cysK Cysteine synthase A, Escherichia coli

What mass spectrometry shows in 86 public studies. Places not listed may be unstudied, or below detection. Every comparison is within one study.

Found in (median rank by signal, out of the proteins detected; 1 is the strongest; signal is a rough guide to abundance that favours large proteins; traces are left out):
  adhered cells  no. 33 of 1000 (1 study)
  cultured cells  no. 58 of 1600 (70 studies, middle half 30 to 170)
  biofilm  no. 120 of 2100 (2 studies, 82 to 160)
  cultured cells (Escherichia coli with Escherichia phage hildybeyeler)  no. 160 of 2400 (1 study)
  cultured cells (Escherichia coli with Piromyces finnis)  no. 150 of 1600 (1 study)
  cultured cells (Escherichia coli with Escherichia virus T7)  no. 340 of 2700 (1 study)
  cultured cells (Escherichia coli with Eggerthella lenta)  no. 270 of 1300 (1 study)
  bdelloplasts (Escherichia coli with Bdellovibrio bacteriovorus)  no. 340 of 670 (1 study)
  SNU-C5 cells (Homo sapiens with Escherichia coli)  no. 2800 of 9100 (1 study)

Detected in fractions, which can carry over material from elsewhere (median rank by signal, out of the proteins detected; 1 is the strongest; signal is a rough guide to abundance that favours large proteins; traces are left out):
  culture medium (Escherichia phage lambda with Escherichia coli)  no. 22 of 1500 (1 study)
  cultured cells, soluble fraction  no. 29 of 2100 (1 study)
  cultured cells, cell surface  no. 26 of 700 (1 study)
  cultured cells, extracellular vesicles  no. 63 of 750 (1 study)
  cultured cells, insoluble fraction  no. 110 of 1900 (3 studies, 56 to 300)
  cultured cells, protein aggregates  no. 140 of 2400 (1 study)
  cultured cells, soluble high molecular weight fraction  no. 130 of 1800 (1 study)
  cultured cells, OOPS interphase  no. 140 of 1100 (1 study)
  cultured cells, 20S particles  no. 180 of 1100 (1 study)
  cultured cells, inclusion bodies  no. 180 of 1100 (1 study)
  cultured cells, membranes  no. 230 of 1300 (1 study)
  cultured cells, 30S ribosomal particles  no. 210 of 1000 (1 study)
  cultured cells, 40S particles  no. 290 of 1000 (1 study)

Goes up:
  dnaKJ and lon deletion vs wild type [Escherichia coli MG1655 cells grown in LB]: 1.7-fold (n=2)
  editing-deficient IleRS vs wild-type IleRS, both with clpB deletion and norvaline added [Escherichia coli K-12 cells]: 1.6-fold (n=4)
  norvaline added vs no addition, editing-deficient IleRS with clpB deletion [Escherichia coli K-12 cells]: 1.5-fold (n=4)
  norvaline added vs no addition, editing-deficient IleRS [Escherichia coli K-12 cells]: 1.7-fold (n=4)
  early stationary phase vs exponential phase [Escherichia coli K-12 DH5α cells grown in M9LB medium]: 1.7-fold (n=3)
  evolved clones after 18 rounds of adaptive evolution vs starting unevolved strain [engineered fermentation-deficient Escherichia coli CM15 strain expressing the rBOX fatty-alcohol pathway, grown on glucose in M9 medium]: 1.6-fold (n=3)
  EPEC-0 infection (2 h) vs uninfected [human SNU-C5 colorectal cancer cells]: 7.3-fold (n=2)
  EPEC-1 infection (2 h) vs uninfected [human SNU-C5 colorectal cancer cells]: 39-fold (n=2)
  EPEC-2 infection (2 h) vs uninfected [human SNU-C5 colorectal cancer cells]: 24-fold (n=2)
  EPEC-1 TirAA infection (2 h) vs uninfected [human SNU-C5 colorectal cancer cells]: 39-fold (n=2)

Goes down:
  fur ryhB double deletion vs wild type, anaerobic growth [uropathogenic Escherichia coli CFT073 cells grown in MOPS glucose minimal medium]: 2.2-fold (n=3)
  aerobic vs anaerobic growth, wild type [Escherichia coli K-12 MG1655 cells grown in MOPS glucose minimal medium]: 1.6-fold (n=3)
  90 min outgrowth vs stationary phase (0 min) [Escherichia coli K-12 cells growing in LB]: 3.9-fold (n=2)
  exponential phase vs lag phase [Escherichia coli K-12 DH5α cells grown in M9LB medium]: 1.3-fold (n=3)
  exponential phase vs lag phase [OOPS interphase (protein-RNA adducts) from UV-cross-linked Escherichia coli K-12 DH5α cells grown in M9LB medium]: 1.5-fold (n=3)
  glucose plus casamino acids vs glucose only, wild type [Escherichia coli BW25113 cells grown in M9 minimal medium]: 1.7-fold (n=3)
  glucose plus casamino acids vs glucose only, argR deletion [Escherichia coli BW25113 cells grown in M9 minimal medium]: 2.8-fold (n=3)
  glucose plus casamino acids vs glucose only, strain LY177 [Escherichia coli cells grown in M9 minimal medium]: 1.6-fold (n=3)

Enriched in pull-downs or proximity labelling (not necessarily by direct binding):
  Ap3A photoaffinity probe with UV vs beads only [streptavidin pull-downs from wild-type Escherichia coli cell lysate]: 7.6-fold (n=3)
  Ap3A photoaffinity probe vs control compound con-1 [streptavidin pull-downs from wild-type Escherichia coli cell lysate]: 9.1-fold (n=3)
  Ap4A photoaffinity probe with UV vs beads only [streptavidin pull-downs from wild-type Escherichia coli cell lysate]: 9.8-fold (n=3)
  Ap4A photoaffinity probe vs control compound con-1 [streptavidin pull-downs from wild-type Escherichia coli cell lysate]: 12-fold (n=3)
  PL4 probe enrichment vs DMSO [probe-labelled proteins enriched from live Escherichia coli K12 ΔpdxJ cells]: 3.7-fold (n=3)
  PL10 probe enrichment vs DMSO [probe-labelled proteins enriched from live Escherichia coli K12 ΔpdxJ cells]: 2.7-fold (n=3)